Schizosaccharomyces pombe Phosphoglucomutase (SPBC32F12.10) [O74374]

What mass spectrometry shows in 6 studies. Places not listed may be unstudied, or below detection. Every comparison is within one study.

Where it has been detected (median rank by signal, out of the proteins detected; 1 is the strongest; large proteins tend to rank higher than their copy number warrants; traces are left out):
- cultured cells | rank 260 of 1800 (4 studies, 170 to 410)

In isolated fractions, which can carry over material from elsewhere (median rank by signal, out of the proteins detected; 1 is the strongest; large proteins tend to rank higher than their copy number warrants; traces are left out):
- cultured cells, culture medium | rank 400 of 2800 (1 study)

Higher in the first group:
- thiamine (3 h, slp1 repression) vs no thiamine (3 h), in fission yeast p41-nmt1:slp1 cells grown in EMM: 2.6-fold (n=4)
- thiamine (4 h, slp1 repression) vs 0 h, in fission yeast p41-nmt1:slp1 cells grown in EMM: 2.9-fold (n=4)
- thiamine (5 h, slp1 repression) vs 0 h, in fission yeast p41-nmt1:slp1 cells grown in EMM: 3.1-fold (n=4)
- thiamine (6 h, slp1 repression) vs 0 h, in fission yeast p41-nmt1:slp1 cells grown in EMM: 3-fold (n=4)
- phosphate-free medium for 4 h vs before starvation, in Schizosaccharomyces pombe whole-cell lysates: 1.4-fold
- phosphate-free medium for 8 h vs before starvation, in Schizosaccharomyces pombe whole-cell lysates: 1.9-fold
- phosphate-free medium for 12 h vs before starvation, in Schizosaccharomyces pombe whole-cell lysates: 1.9-fold
- phosphate-free medium for 24 h vs before starvation, in Schizosaccharomyces pombe whole-cell lysates: 1.9-fold
- phosphate starvation for 12 h vs phosphate-replete medium, in culture medium of Schizosaccharomyces pombe cells grown in defined synthetic medium for 12 h: 7.2-fold (n=3)